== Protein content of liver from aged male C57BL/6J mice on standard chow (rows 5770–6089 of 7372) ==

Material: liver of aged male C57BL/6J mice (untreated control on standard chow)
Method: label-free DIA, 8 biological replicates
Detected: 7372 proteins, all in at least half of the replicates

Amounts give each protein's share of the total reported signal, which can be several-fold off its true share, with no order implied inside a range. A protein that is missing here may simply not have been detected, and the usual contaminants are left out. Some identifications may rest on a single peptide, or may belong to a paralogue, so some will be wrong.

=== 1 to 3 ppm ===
gene	name
Abcb5/Abcb4	ATP-binding cassette sub-family B member 5
Accs	1-aminocyclopropane-1-carboxylate synthase-like protein 1
Adam23	Disintegrin and metalloproteinase domain-containing protein 23
Adam9	Disintegrin and metalloproteinase domain-containing protein 9
Adgre1	Adhesion G protein-coupled receptor E1
Adipor2	Adiponectin receptor protein 2
Alg1	Chitobiosyldiphosphodolichol beta-mannosyltransferase
Alg13	UDP-N-acetylglucosamine transferase subunit ALG13
Alg8	Dolichyl pyrophosphate Glc1Man9GlcNAc2 alpha-1,3-glucosyltransferase
Als2cl	ALS2 C-terminal-like protein
Anapc7	Anaphase-promoting complex subunit 7
Apbb1ip	Amyloid beta A4 precursor protein-binding family B member 1-interacting protein
Arhgap18	Rho GTPase-activating protein 18
Arhgap21	Rho GTPase-activating protein 21
Arhgef2	Rho guanine nucleotide exchange factor 2
Arhgef40	Rho guanine nucleotide exchange factor 40
Arl6ip4	ADP-ribosylation factor-like protein 6-interacting protein 4
Atg9a	Autophagy-related protein 9A
Atp2c1	Calcium-transporting ATPase type 2C member 1
Atp7a/Atp7b	Copper-transporting ATPase 1
Atp8a1	Phospholipid-transporting ATPase IA
Atp8b1	Phospholipid-transporting ATPase IC
Atp9a	Probable phospholipid-transporting ATPase IIA
Atpsckmt	ATP synthase subunit C lysine N-methyltransferase
Bcl7c	B-cell CLL/lymphoma 7 protein family member C
Bin3	Bridging integrator 3
Borcs8	BLOC-1-related complex subunit 8
Braf	Serine/threonine-protein kinase B-raf
Brix1	Ribosome biogenesis protein BRX1 homolog
Bud23	18S rRNA (guanine-N(7))-methyltransferase
C1ra	Complement C1r-A subcomponent
Caap1	Caspase activity and apoptosis inhibitor 1
Cacfd1	Calcium channel flower homolog
Ccdc186	Coiled-coil domain-containing protein 186
Ccnl1	Cyclin-L1
Cd59a	CD59A glycoprotein
Cdadc1	Cytidine and dCMP deaminase domain-containing protein 1
Cdc26	Anaphase-promoting complex subunit CDC26
Cdcp1	CUB domain-containing protein 1
Cdhr5	Cadherin-related family member 5
Cdk12/Cdk13	Cyclin-dependent kinase 12
Cdk13	Cyclin-dependent kinase 13
Chil4	Chitinase-like protein 4
Chmp1b2	Charged multivesicular body protein 1B2
Cic	Protein capicua homolog
Ckmt1	Creatine kinase U-type, mitochondrial
Clca3a1	Calcium-activated chloride channel regulator 3A-1
Clock	Circadian locomoter output cycles protein kaput
Clp1	Polyribonucleotide 5'-hydroxyl-kinase Clp1
Cmya5	Cardiomyopathy-associated protein 5
Col6a5	Collagen alpha-5(VI) chain
Cox19	Cytochrome c oxidase assembly protein COX19
Cpd	Carboxypeptidase D
Crym	Ketimine reductase mu-crystallin
Csnk1g3	Casein kinase I isoform gamma-3
Ctcf	Transcriptional repressor CTCF
Cttnbp2nl	CTTNBP2 N-terminal-like protein
Cux1	Homeobox protein cut-like 1
Dcaf1	DDB1- and CUL4-associated factor 1
Dda1	DET1- and DDB1-associated protein 1
Ddx51	ATP-dependent RNA helicase DDX51
Derpc	Decreased expression in renal and prostate cancer protein
Dgat2	Diacylglycerol O-acyltransferase 2
Dis3l	DIS3-like exonuclease 1
Dmtn	Dematin
Dnaja4	DnaJ homolog subfamily A member 4
Dnajb14	DnaJ homolog subfamily B member 14
Dnajc16	DnaJ homolog subfamily C member 16
Dock11	Dedicator of cytokinesis protein 11
Dock5	Dedicator of cytokinesis protein 5
Dock6	Dedicator of cytokinesis protein 6
Dock8	Dedicator of cytokinesis protein 8
Dock9	Dedicator of cytokinesis protein 9
Dpy30	Protein dpy-30 homolog
Dtnbp1	Dysbindin
Eed	Polycomb protein EED
Efemp1	EGF-containing fibulin-like extracellular matrix protein 1
Eif1ad	Probable RNA-binding protein EIF1AD
Elane	Neutrophil elastase
Ep300/Crebbp	Histone acetyltransferase p300
Epb41l3	Band 4.1-like protein 3
Epha2	Ephrin type-A receptor 2
Etv6	Transcription factor ETV6
Evpl	Envoplakin
Exd2	Exonuclease 3'-5' domain-containing protein 2
Exoc6b	Exocyst complex component 6B
F8a1	40-kDa huntingtin-associated protein
Fbln5	Fibulin-5
Fbxl15	F-box/LRR-repeat protein 15
Fbxo30	F-box only protein 30
Fcgr4	Low affinity immunoglobulin gamma Fc region receptor III-A
Fgd6	FYVE, RhoGEF and PH domain-containing protein 6
Fgr/Fyn/Yes1	Tyrosine-protein kinase Fgr
Fhip1b	FHF complex subunit HOOK-interacting protein 1B
Fmnl2	Formin-like protein 2
Fntb	Protein farnesyltransferase subunit beta
Folr2	Folate receptor beta
Fyb2	FYN-binding protein 2
Gemin7	Gem-associated protein 7
Ggt1	Glutathione hydrolase 1 proenzyme
Glb1l	Beta-galactosidase-1-like protein
Gltp	Glycolipid transfer protein
Gnl3l	Guanine nucleotide-binding protein-like 3-like protein
Gpr39	G-protein coupled receptor 39
Gpx7	Glutathione peroxidase 7
Grk3/Grk2	G protein-coupled receptor kinase 3
Grk6	G protein-coupled receptor kinase 6
Hat1	Histone acetyltransferase type B catalytic subunit
Hdac10	Polyamine deacetylase HDAC10
Hdac5	Histone deacetylase 5
Heatr5a	HEAT repeat-containing protein 5A
Helb	DNA helicase B
Herpud2	Homocysteine-responsive endoplasmic reticulum-resident ubiquitin-like domain member 2 protein
Homer2	Homer protein homolog 2
Hpse	Heparanase
Hyal1	Hyaluronidase-1
Hycc2	Hyccin 2
Iap	IgE-binding protein
Igfals	Insulin-like growth factor-binding protein complex acid labile subunit
Impdh1	Inosine-5'-monophosphate dehydrogenase 1
Ing4	Inhibitor of growth protein 4
Ints10	Integrator complex subunit 10
Ints6	Integrator complex subunit 6
Ints8	Integrator complex subunit 8
Ints9	Integrator complex subunit 9
Ipo8	Importin-8
Itga9	Integrin alpha-9
Itgam	Integrin alpha-M
Kalrn	Kalirin
Kank3	KN motif and ankyrin repeat domain-containing protein 3
Kctd10	BTB/POZ domain-containing adapter for CUL3-mediated RhoA degradation protein 3
Kif3a	Kinesin-like protein KIF3A
Klhdc10	Kelch domain-containing protein 10
Krr1	KRR1 small subunit processome component homolog
Kxd1	KxDL motif-containing protein 1
Leo1	RNA polymerase-associated protein LEO1
Litaf	Lipopolysaccharide-induced tumor necrosis factor-alpha factor homolog
Lmod1	Leiomodin-1
Lrch4	Leucine-rich repeat and calponin homology domain-containing protein 4
Lrrc7	Leucine-rich repeat-containing protein 7
Lrrc8a	Volume-regulated anion channel subunit LRRC8A
Lsm1	U6 snRNA-associated Sm-like protein LSm1
Lztr1	Leucine-zipper-like transcriptional regulator 1
Mak16	Protein MAK16 homolog
Map1lc3b	Microtubule-associated protein 1 light chain 3 beta
Map2k5	Dual specificity mitogen-activated protein kinase kinase 5
Map3k7	Mitogen-activated protein kinase kinase kinase 7
Mbd3	Methyl-CpG-binding domain protein 3
Mblac1	Metallo-beta-lactamase domain-containing protein 1
Mcl1	Induced myeloid leukemia cell differentiation protein Mcl-1 homolog
Mcm2	DNA replication licensing factor MCM2
Mcm3ap	Germinal-center associated nuclear protein
Mcm7	DNA replication licensing factor MCM7
Met	Hepatocyte growth factor receptor
Mettl16	RNA N(6)-adenosine-methyltransferase METTL16
Mfsd1	Lysosomal dipeptide transporter MFSD1
Mgrn1	E3 ubiquitin-protein ligase MGRN1
Mical1	[F-actin]-monooxygenase MICAL1
Mical3	[F-actin]-monooxygenase MICAL3
Mkln1	Muskelin
Mmtag2	Multiple myeloma tumor-associated protein 2 homolog
Morc3	MORC family CW-type zinc finger protein 3
Mrm3	rRNA methyltransferase 3, mitochondrial
Msrb3	Methionine-R-sulfoxide reductase B3, mitochondrial
Mst1	Hepatocyte growth factor-like protein
Mtmr12	Myotubularin-related protein 12
Mtmr3	Phosphatidylinositol-3,5-bisphosphate 3-phosphatase MTMR3
Myct1	Myc target protein 1
Mypn	Myopalladin
Naa38	N-alpha-acetyltransferase 38, NatC auxiliary subunit
Nagpa	N-acetylglucosamine-1-phosphodiester alpha-N-acetylglucosaminidase
Ncf1	Neutrophil cytosol factor 1
Ncf4	Neutrophil cytosol factor 4
Nckipsd	NCK-interacting protein with SH3 domain
Ncoa2	Nuclear receptor coactivator 2
Ndufaf5	Arginine-hydroxylase NDUFAF5, mitochondrial
Necab1	N-terminal EF-hand calcium-binding protein 1
Neo1	Neogenin
Nfkbia	NF-kappa-B inhibitor alpha
Nob1	RNA-binding protein NOB1
Nol11	Nucleolar protein 11
Nop14	Nucleolar protein 14
Nosip	Nitric oxide synthase-interacting protein
Nprl3	GATOR1 complex protein NPRL3
Nrm	Nurim
Nrp1	Neuropilin-1
Ntan1	Protein N-terminal asparagine amidohydrolase
Osbpl3	Oxysterol-binding protein-related protein 3
Otud7b	OTU domain-containing protein 7B
P2rx7	P2X purinoceptor 7
Palm	Paralemmin-1
Patj/Mpdz	InaD-like protein
Patl1	Protein PAT1 homolog 1
Pdgfrb	Platelet-derived growth factor receptor beta
Pex2	Peroxisome biogenesis factor 2
Pgm2l1	Glucose 1,6-bisphosphate synthase
Pgs1	CDP-diacylglycerol--glycerol-3-phosphate 3-phosphatidyltransferase, mitochondrial
Phf6	PHD finger protein 6
Phospho2	Pyridoxal phosphate phosphatase PHOSPHO2
Pigl	N-acetylglucosaminyl-phosphatidylinositol de-N-acetylase
Pigo	GPI ethanolamine phosphate transferase 3, catalytic subunit
Plekhg3	Pleckstrin homology domain-containing family G member 3
Plp2	Proteolipid protein 2
Plscr3	Phospholipid scramblase 3
Plxna1	Plexin-A1
Polr1d	DNA-directed RNA polymerases I and III subunit RPAC2
Polr1f	DNA-directed RNA polymerase I subunit RPA43
Polr1g	DNA-directed RNA polymerase I subunit RPA34
Pomp	Proteasome maturation protein
Pomt1	Protein O-mannosyl-transferase 1
Ppp1r13b/Tp53bp2	Apoptosis-stimulating of p53 protein 1
Ppp1r18	Phostensin
Ppp1r37	Protein phosphatase 1 regulatory subunit 37
Ppp1r9b	Neurabin-2
Prkag2	5'-AMP-activated protein kinase subunit gamma-2
Prkcd	Protein kinase C delta type
Prkd2	Serine/threonine-protein kinase D2
Prkg1	cGMP-dependent protein kinase 1
Prorp	Mitochondrial ribonuclease P catalytic subunit
Pros1	Vitamin K-dependent protein S
Prr12	Proline-rich protein 12
Prrc2b	Protein PRRC2B
Prxl2c	Peroxiredoxin-like 2C
Ptcd1	Pentatricopeptide repeat-containing protein 1, mitochondrial
Ptrhd1	Putative peptidyl-tRNA hydrolase PTRHD1
Pwp2	Periodic tryptophan protein 2 homolog
Pyhin1	Pyrin and HIN domain-containing protein 1
Q3TQI7	Splicing factor C9orf78 homolog
Q8BN57	Protein C3orf33 homolog
Q9CYI0	Protein Njmu-R1
Rab27b	Ras-related protein Rab-27B
Ralgapa2	Ral GTPase-activating protein subunit alpha-2
Rbm33	RNA-binding protein 33
Rexo4	RNA exonuclease 4
Rfc1	Replication factor C subunit 1
Rfc4	Replication factor C subunit 4
Rhpn2	Rhophilin-2
Rnaseh2c	Ribonuclease H2 subunit C
Rnf121	E3 ubiquitin ligase Rnf121
Rnf128	E3 ubiquitin-protein ligase RNF128
Rnf31	E3 ubiquitin-protein ligase RNF31
Rngtt	mRNA-capping enzyme
Rp2	Protein XRP2
Rps6ka4	Ribosomal protein S6 kinase alpha-4
Rtn1	Reticulon-1
Ryr1	Ryanodine receptor 1
S100a16	Protein S100-A16
Saal1	Protein SAAL1
Sash1	SAM and SH3 domain-containing protein 1
Sdf4	45 kDa calcium-binding protein
Secisbp2l	Selenocysteine insertion sequence-binding protein 2-like
Serpina7	Thyroxine-binding globulin
Sfr1	Swi5-dependent recombination DNA repair protein 1 homolog
Shb	SH2 domain-containing adapter protein B
Sirt1	NAD-dependent protein deacetylase sirtuin-1
Slc10a5	Sodium/bile acid cotransporter 5
Slc12a4	Solute carrier family 12 member 4
Slc22a23	Solute carrier family 22 member 23
Slc27a1	Long-chain fatty acid transport protein 1
Slc9a1	Sodium/hydrogen exchanger 1
Smcr8	Guanine nucleotide exchange protein SMCR8
Smg6	Telomerase-binding protein EST1A
Smg9	Nonsense-mediated mRNA decay factor SMG9
Snrk	SNF-related serine/threonine-protein kinase
Snx8	Sorting nexin-8
Sowahb	Ankyrin repeat domain-containing protein SOWAHB
Spats2	Spermatogenesis-associated serine-rich protein 2
Spen	Msx2-interacting protein
Spg11	Spatacsin
Spout1	28S rRNA (uridine-N(3))-methyltransferase
Ssbp3	Single-stranded DNA-binding protein 3
St7	Suppressor of tumorigenicity 7 protein
Stard3nl	STARD3 N-terminal-like protein
Stard7	StAR-related lipid transfer protein 7, mitochondrial
Stk10	Serine/threonine-protein kinase 10
Stk39	STE20/SPS1-related proline-alanine-rich protein kinase
Surf6	Surfeit locus protein 6
Taf9	Transcription initiation factor TFIID subunit 9
Tanc1	Protein TANC1
Tbxas1	Thromboxane-A synthase
Tent4b	Terminal nucleotidyltransferase 4B
Tfb2m	Dimethyladenosine transferase 2, mitochondrial
Tle1	Transducin-like enhancer protein 1
Tle5	TLE family member 5
Tmem143	Transmembrane protein 143
Tmem147	BOS complex subunit TMEM147
Tmem175	Endosomal/lysosomal proton channel TMEM175
Tmem179b	Transmembrane protein 179B
Tmem63a	Mechanosensitive cation channel TMEM63A
Tmem65	Transmembrane protein 65
Tmem82	Transmembrane protein 82
Tnfaip1	BTB/POZ domain-containing adapter for CUL3-mediated RhoA degradation protein 2
Tnfaip2	Tumor necrosis factor alpha-induced protein 2
Trim3	Tripartite motif-containing protein 3
Tsc1	Hamartin
Ttc4	Tetratricopeptide repeat protein 4
Tubgcp3	Gamma-tubulin complex component 3
Txndc11	Thioredoxin domain-containing protein 11
Uba52	Ubiquitin-ribosomal protein eL40 fusion protein
Ube2e3	Ubiquitin-conjugating enzyme E2 E3
Ubr5	E3 ubiquitin-protein ligase UBR5
Uri1	Unconventional prefoldin RPB5 interactor
Usp40	Ubiquitin carboxyl-terminal hydrolase 40
Utp15	U3 small nucleolar RNA-associated protein 15 homolog
Utp20	Small subunit processome component 20 homolog
Utp4	U3 small nucleolar RNA-associated protein 4 homolog
Uxt	Protein UXT
Wdr20	WD repeat-containing protein 20
Wdr4	tRNA (guanine-N(7)-)-methyltransferase non-catalytic subunit WDR4
Wdr55	WD repeat-containing protein 55
Wdr73	Integrator complex assembly factor WDR73
Wdr75	WD repeat-containing protein 75
Wipf3	WAS/WASL-interacting protein family member 3
Wiz	Protein Wiz
Wwox	WW domain-containing oxidoreductase
Yod1	Ubiquitin thioesterase OTU1
Ythdc1	YTH domain-containing protein 1
Zdhhc6	Palmitoyltransferase ZDHHC6
Znf330	Zinc finger protein 330
Znf385a	Zinc finger protein 385A